Title: T-complex protein 1 subunit zeta (Cct6a) in Mus musculus (entries 1 to 288 of 577)

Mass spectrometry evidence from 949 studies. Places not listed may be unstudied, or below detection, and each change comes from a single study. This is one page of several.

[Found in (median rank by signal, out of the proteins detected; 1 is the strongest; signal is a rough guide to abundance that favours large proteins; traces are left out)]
- spermatocytes | #40 of 7000 (1 study)
- NSC-34 cells | #50 of 6300 (1 study)
- blood progenitor cells | #59 of 8300 (1 study)
- neocortex | #53 of 5100 (1 study)
- embryo head | #68 of 7400 (1 study)
- Hoxb8 progenitor cells | #59 of 4800 (1 study)
- cortical neurons (Mus musculus with West Nile virus) | #61 of 4800 (1 study)
- spermatogonia | #68 of 5900 (2 studies, 34 to 100)
- head | #70 of 5800 (1 study)
- mini-oocytes | #73 of 6000 (1 study)
- somites | #86 of 7500 (1 study)
- anterior presomitic mesoderm | #89 of 7500 (1 study)
- KPK cells | #64 of 3700 (1 study)
- round spermatids | #84 of 6100 (2 studies, 32 to 140)
- Ba/F3 cells | #78 of 4900 (3 studies, 76 to 90)
- LM3 cells | #87 of 5800 (1 study)
- embryonic cerebral cortex | #90 of 6200 (2 studies, 60 to 120)
- ML-1 cells | #97 of 7000 (1 study)
- Th2 cells | #100 of 7200 (2 studies, 79 to 120)
- fetal liver HSPCs | #74 of 3800 (1 study)
- spinal cord neural stem cells | #90 of 5400 (1 study)
- posterior presomitic mesoderm | #110 of 7400 (1 study)
- retinal progenitor cells | #85 of 4700 (1 study)
- gastruloids | #94 of 5000 (1 study)
- iKras PDAC cells | #95 of 5100 (1 study)
- lymph node T cells | #110 of 7000 (1 study)
- pluripotent stem cells | #120 of 7000 (1 study)
- testis | #100 of 5200 (9 studies, middle half 98 to 130)
- embryo | #110 of 5400 (2 studies, 69 to 150)
- preCFU-E bone marrow progenitors | #98 of 4400 (1 study)
- embryonic stem cells | #110 of 4900 (25 studies, middle half 79 to 150)
- MH22a cells | #120 of 6300 (1 study)
- lung tumor | #120 of 5500 (1 study)
- lens | #87 of 3100 (2 studies, 54 to 120)
- Pfa1 cells | #100 of 4100 (1 study)
- MPC3 cells | #84 of 2500 (1 study)
- N9 microglia | #140 of 6300 (1 study)
- tail tendon | #86 of 2300 (1 study)
- T-cell blasts | #120 of 4100 (1 study)
- activated splenocytes | #130 of 5000 (1 study)
- cytotoxic T cells | #150 of 6600 (5 studies, 130 to 180)
- cardiac endothelial cells | #86 of 2100 (1 study)
- neuroblastoma tumor | #170 of 8200 (2 studies, 130 to 210)
- full-grown oocytes | #110 of 3200 (2 studies, 77 to 140)
- skin fibroblasts | #140 of 5400 (1 study)
- CD8+ T cells | #160 of 6500 (15 studies, middle half 110 to 210)
- preMegE bone marrow progenitors | #130 of 4200 (1 study)
- AML cells | #150 of 5600 (1 study)
- kidney medullary cells | #130 of 4200 (1 study)
- cortical projection neurons | #77 of 1400 (1 study)
- B16 cells | #150 of 5600 (1 study)
- mIMCD-3 cells | #150 of 5100 (2 studies, 100 to 200)
- sperm | #140 of 4200 (3 studies, 99 to 220)
- MutuDC cells | #170 of 6400 (1 study)
- RAW264.7 cells (Mus musculus with Streptococcus suis) | #120 of 2800 (1 study)
- cortical cultures (Mus musculus with Human alphaherpesvirus 1) | #140 of 4100 (1 study)
- Hoxb8-FL cells | #110 of 2600 (1 study)
- neural progenitor cells | #110 of 2400 (3 studies, 57 to 120)
- lens fiber cells | #110 of 2300 (1 study)
- immortalized macrophages | #130 of 3400 (2 studies, 92 to 180)
- NCU10K cells | #140 of 3600 (1 study)
- fibroblasts | #180 of 6400 (2 studies, 150 to 220)
- tenocytes | #180 of 6200 (1 study)
- bone marrow pro/pre-B cells | #150 of 4200 (1 study)
- NIH-3T3 cells | #160 of 4600 (8 studies, middle half 110 to 180)
- CD4+ T cells | #190 of 6100 (9 studies, middle half 150 to 340)
- blastocyst | #160 of 4200 (5 studies, 110 to 250)
- CLU177 cells | #160 of 4100 (1 study)
- IMG microglial cells | #220 of 7700 (2 studies, 93 to 350)
- C2C12 cells | #200 of 6100 (2 studies, 180 to 210)
- lung tumor-derived cells | #110 of 1800 (1 study)
- osteoclasts | #150 of 3400 (1 study)
- cortico-hippocampal neurons | #160 of 3800 (1 study)
- MEF cells | #190 of 5100 (1 study)
- small cell lung cancer cells | #200 of 5700 (1 study)
- bEnd.3 cells | #190 of 5300 (2 studies, 140 to 250)
- preosteoclasts | #200 of 5600 (1 study)
- primary neurons | #190 of 5000 (2 studies)
- KP-1 cells | #160 of 3600 (1 study)
- embryonic fibroblasts | #190 of 4700 (25 studies, middle half 150 to 340)
- thymus | #240 of 7800 (3 studies, 150 to 320)
- hematopoietic progenitor cells | #220 of 6600 (1 study)
- Th17 cells | #190 of 4600 (2 studies, 140 to 240)
- blood basophils | #170 of 3700 (1 study)
- spleen T cells | #160 of 3300 (1 study)
- T cells | #200 of 5100 (4 studies, 110 to 240)
- lung fibroblasts | #230 of 7100 (1 study)
- LLC cells | #210 of 5500 (1 study)
- spinal cord stem cell cultures | #200 of 4900 (1 study)
- activated B cells | #250 of 7800 (2 studies, 140 to 360)
- lymph node fibroblastic reticular cells | #150 of 2800 (1 study)
- natural killer cells | #190 of 4600 (2 studies, 130 to 260)
- germinal vesicle oocytes | #180 of 3800 (2 studies, 170 to 180)
- BV-2 cells | #220 of 6000 (5 studies, 90 to 250)
- intestinal organoids | #200 of 4600 (3 studies, 190 to 450)
- primary myoblasts | #210 of 5000 (2 studies, 180 to 240)
- late 2-cell embryo | #210 of 5200 (2 studies, 170 to 250)
- pulmonary artery smooth muscle cells | #140 of 2200 (1 study)
- late 1-cell embryo | #210 of 5200 (2 studies, 180 to 250)
- pre-B cells | #160 of 3000 (2 studies, 85 to 240)
- dorsal root ganglion | #240 of 6600 (2 studies, 110 to 370)
- granulosa cells | #170 of 3200 (1 study)
- activated T cells | #140 of 2300 (1 study)
- Neuro-2a cells | #220 of 5200 (4 studies, 71 to 370)
- 3T3-L1 adipocytes | #170 of 3000 (1 study)
- type II pneumocytes | #120 of 1600 (1 study)
- ovary | #260 of 6900 (2 studies, 250 to 280)
- B16-F10 cells | #270 of 7400 (1 study)
- Hoxb8-derived neutrophils | #200 of 3900 (1 study)
- MIN6 cells | #240 of 5600 (2 studies, 83 to 400)
- RIL-175 cells | #140 of 1900 (1 study)
- 8-cell embryo | #140 of 1900 (4 studies, 120 to 200)
- AML12 cells | #210 of 4100 (3 studies, 200 to 270)
- CGR8 cells | #250 of 6000 (1 study)
- Pfa1 embryonic fibroblasts | #140 of 1900 (1 study)
- LSK hematopoietic stem and progenitor cells | #130 of 1500 (1 study)
- bone marrow monocytes | #210 of 4100 (1 study)
- bone marrow | #220 of 4400 (4 studies, 180 to 460)
- BMA3.1A7 cells | #250 of 5500 (1 study)
- Y1 cells | #200 of 3400 (1 study)
- pancreatic epithelial cells | #250 of 5400 (1 study)
- neural stem cells | #200 of 3600 (4 studies, 56 to 320)
- oocytes and preimplantation embryos | #170 of 2600 (1 study)
- B cells | #260 of 6000 (3 studies, 39 to 270)
- dentate gyrus granule cell layer | #210 of 3700 (1 study)
- 1-cell embryo | #150 of 2000 (2 studies, 140 to 170)
- hippocampal neurons | #300 of 7300 (2 studies, 260 to 340)
- liver endothelial cells | #220 of 4100 (1 study)
- cortical thymic epithelial cells | #190 of 2900 (1 study)
- pericytes | #250 of 5000 (1 study)
- Hoxb8-derived macrophages | #230 of 4300 (1 study)
- lung adenocarcinoma cells | #260 of 5500 (1 study)
- cardiac outflow tract | #280 of 6200 (1 study)
- hippocampal CA pyramidal cell layer | #220 of 3800 (1 study)
- forebrain excitatory neurons | #250 of 4700 (1 study)
- spleen B cells | #280 of 5900 (2 studies, 270 to 280)
- spleen | #280 of 6100 (13 studies, middle half 230 to 430)
- hematopoietic stem cells | #140 of 1500 (3 studies, 130 to 250)
- 4-cell embryo | #150 of 1700 (4 studies, 130 to 250)
- morula | #180 of 2400 (4 studies, 130 to 700)
- MII oocytes | #230 of 3800 (4 studies, 170 to 390)
- peritoneal exudate cells | #260 of 4700 (1 study)
- naive CD4+ T cells | #220 of 3500 (4 studies, 97 to 640)
- peritoneal mast cells | #260 of 4700 (1 study)
- bone marrow inflammatory monocytes | #310 of 6700 (1 study)
- dorsal root ganglion macrophages | #170 of 1900 (1 study)
- Hepa 1-6 cells | #310 of 6100 (2 studies, 200 to 420)
- cortical neurons | #280 of 4900 (9 studies, middle half 120 to 300)
- oocytes | #180 of 2000 (8 studies, middle half 160 to 240)
- reprogrammed hepatocytes | #250 of 3800 (1 study)
- 2-cell embryo | #170 of 1800 (2 studies, 170 to 180)
- inhibitory forebrain neurons | #250 of 3800 (1 study)
- induced regulatory T cells | #250 of 3800 (1 study)
- ear dermis | #180 of 2000 (1 study)
- midbrain | #300 of 5100 (1 study)
- RAW264.7 cells | #260 of 3800 (6 studies, 130 to 920)
- embryonic heart ventricle | #94 of 500 (1 study)
- suprachiasmatic nucleus | #160 of 1500 (1 study)
- cortical astrocytes | #260 of 3900 (2 studies, 160 to 370)
- back skin dermis | #190 of 1900 (1 study)
- TtT/GF cells | #190 of 2000 (1 study)
- immortalized bone marrow-derived macrophages | #290 of 4400 (5 studies, 71 to 330)
- spinal cord macrophages | #400 of 8400 (1 study)
- J774A.1 cells | #340 of 5900 (1 study)
- forepaw | #260 of 3500 (1 study)
- metaphase II oocytes | #180 of 1600 (1 study)
- jejunum | #300 of 4500 (4 studies, 220 to 2100)
- nucleus pulposus | #300 of 4300 (1 study)
- hepatoma cells | #420 of 8600 (1 study)
- mixed forebrain culture | #260 of 3300 (1 study)
- bone marrow-derived macrophages | #270 of 3600 (13 studies, middle half 220 to 390)
- distal colon | #360 of 6000 (1 study)
- back skin | #280 of 3600 (1 study)
- submandibular gland | #290 of 3900 (1 study)
- leukemia stem cells | #370 of 6100 (2 studies, 180 to 560)
- prefrontal cortex | #360 of 5600 (4 studies, 260 to 740)
- hepatocellular carcinoma tumor | #160 of 1100 (1 study)
- ventral tegmental area | #280 of 3200 (1 study)
- reticulocytes | #220 of 2000 (1 study)
- liver sinusoidal endothelial cells | #390 of 6500 (1 study)
- pancreatic islets | #370 of 5700 (6 studies, 84 to 520)
- colonic mucus | #190 of 1500 (1 study)
- alveolar macrophages | #310 of 4000 (1 study)
- sublingual gland | #310 of 3900 (1 study)
- forebrain | #340 of 4700 (2 studies, 300 to 380)
- naive CD8+ T cells | #340 of 4700 (2 studies, 320 to 370)
- alveolar type 2 cells | #300 of 3700 (1 study)
- proximal colon | #380 of 5900 (1 study)
- marginal zone B cells | #350 of 4900 (1 study)
- neural retina | #400 of 6200 (2 studies, 280 to 510)
- splenic marginal zone B cells | #350 of 4900 (1 study)
- monocytic MDSCs | #220 of 1900 (1 study)
- thalamus | #360 of 5200 (2 studies, 310 to 420)
- Paneth cells | #340 of 4600 (1 study)
- calvarial osteoblasts | #360 of 4800 (1 study)
- GT1-7 cells | #310 of 3700 (1 study)
- mast cells | #420 of 6600 (1 study)
- bone marrow neutrophils | #320 of 3700 (4 studies, 300 to 850)
- cultured microglia | #440 of 7000 (1 study)
- hypothalamus | #330 of 3900 (9 studies, middle half 290 to 400)
- EpH4 cells | #220 of 1800 (1 study)
- splenic CD4+ T cells | #220 of 1700 (1 study)
- pancreatic cancer cells | #450 of 7100 (1 study)
- E0771 cells | #420 of 6000 (1 study)
- muscle satellite cells | #280 of 2700 (1 study)
- macrophages | #400 of 5500 (2 studies, 240 to 570)
- PMJ2-R cells | #110 of 370 (1 study)
- blood myeloid cells | #440 of 6000 (1 study)
- paw skin | #470 of 6900 (2 studies, 430 to 510)
- mammary tumor cells | #300 of 2800 (2 studies, 110 to 480)
- lineage-negative bone marrow cells | #360 of 4000 (1 study)
- astrocytes | #470 of 6800 (2 studies, 62 to 880)
- rod photoreceptors | #180 of 1100 (1 study)
- retina | #320 of 3100 (15 studies, middle half 250 to 370)
- C2C12 myoblasts | #240 of 1700 (1 study)
- lung neutrophils | #360 of 4000 (2 studies, 310 to 420)
- Paneth cells (Mus musculus with Salmonella enterica) | #390 of 4600 (1 study)
- colon (Mus musculus with Citrobacter rodentium) | #400 of 4700 (1 study)
- spinal cord | #330 of 3300 (6 studies, 210 to 470)
- small intestine | #420 of 5200 (3 studies, 200 to 600)
- cultured hippocampal neurons | #390 of 4400 (1 study)
- bone marrow-derived dendritic cells (Mus musculus with Murine coronavirus) | #300 of 2600 (1 study)
- muscle stem cells | #460 of 5900 (2 studies, 320 to 600)
- brain | #400 of 4400 (46 studies, middle half 290 to 530)
- cancer-associated fibroblasts | #460 of 5500 (1 study)
- hippocampal slice culture | #260 of 1800 (1 study)
- olfactory bulb | #370 of 3600 (3 studies, 300 to 590)
- colon | #360 of 3300 (12 studies, middle half 220 to 470)
- cochlea | #220 of 1300 (1 study)
- visceral adipose tissue | #500 of 6300 (2 studies, 480 to 520)
- cerebral cortex | #420 of 4400 (16 studies, middle half 340 to 480)
- podocytes | #460 of 5500 (2 studies, 430 to 500)
- bone marrow-derived dendritic cells | #340 of 2900 (2 studies)
- muscle | #380 of 3500 (3 studies, 360 to 470)
- striatum | #440 of 4700 (11 studies, middle half 350 to 460)
- cecal contents (microbial community with Mus musculus) | #280 of 1800 (1 study)
- hippocampus | #420 of 4100 (47 studies, middle half 360 to 540)
- triceps brachii muscle | #300 of 2000 (1 study)
- cecum | #430 of 4200 (1 study)
- γδT17 cells | #520 of 6100 (1 study)
- medial prefrontal cortex | #330 of 2400 (1 study)
- colon crypt stem cells | #270 of 1600 (1 study)
- colon epithelial cells | #460 of 4700 (5 studies, 88 to 540)
- peritoneal macrophages | #560 of 6800 (1 study)
- right atrium | #500 of 5500 (2 studies, 440 to 570)
- stomach | #600 of 7700 (3 studies, 450 to 920)
- lung | #480 of 5000 (21 studies, middle half 360 to 660)
- kidney glomerulus | #650 of 8800 (1 study)
- brainstem | #490 of 5000 (2 studies, 270 to 700)
- left atrium | #510 of 5300 (2 studies, 430 to 590)
- forearm bone | #580 of 6400 (1 study)
- cone photoreceptors | #240 of 1100 (1 study)
- dentate gyrus | #450 of 3800 (2 studies, 420 to 480)
- large intestine | #620 of 7300 (1 study)
- pancreatic cancer organoids | #520 of 5100 (1 study)
- sciatic nerve | #590 of 6400 (5 studies, 230 to 790)
- dendritic cells | #180 of 560 (1 study)
- epididymal white adipose tissue | #520 of 4800 (5 studies, 260 to 1100)
- corpus callosum | #540 of 5100 (2 studies, 530 to 560)
- splenic red pulp macrophages | #610 of 6400 (1 study)
- glomeruli | #750 of 9700 (1 study)
- gastric epithelial cells | #500 of 4400 (1 study)
- cecal submucosal edema | #350 of 2100 (1 study)
- ileum | #310 of 1600 (3 studies, 300 to 400)
- nucleus accumbens | #320 of 1700 (4 studies, 240 to 450)
- femur | #640 of 6200 (1 study)
- gonadal adipose tissue | #650 of 6400 (1 study)
- C2C12 myotubes | #490 of 3700 (4 studies, 240 to 760)
- cortical cultures | #420 of 2700 (2 studies, 160 to 680)
- calvaria | #550 of 4600 (1 study)
- colon epithelium (Mus musculus with Citrobacter rodentium) | #650 of 6300 (1 study)
- bone marrow stromal cells | #230 of 800 (1 study)
- colon absorptive progenitor cells | #340 of 1600 (1 study)
- skin | #430 of 2600 (4 studies, 320 to 520)
- thoracic aorta | #550 of 4400 (2 studies, 530 to 580)
- pancreas | #590 of 4800 (4 studies, 510 to 710)
- lacrimal gland | #320 of 1500 (1 study)
- kidney | #570 of 4600 (27 studies, middle half 460 to 810)
- glomerular endothelial cells | #540 of 4000 (1 study)
- liver | #570 of 4400 (98 studies, middle half 430 to 710)
- diaphragm | #670 of 6100 (1 study)
- pelvis | #680 of 6100 (1 study)
- subcutaneous adipose tissue | #700 of 6200 (2 studies, 560 to 840)
- heart left ventricle | #450 of 2500 (6 studies, 210 to 560)
- aorta | #540 of 3600 (5 studies, 510 to 960)
- ileum (Mus musculus with Schistosoma mansoni) | #300 of 1100 (1 study)
- activated CD4+ T cells | #620 of 4600 (2 studies, 530 to 710)
- cerebellum | #540 of 3500 (12 studies, middle half 470 to 580)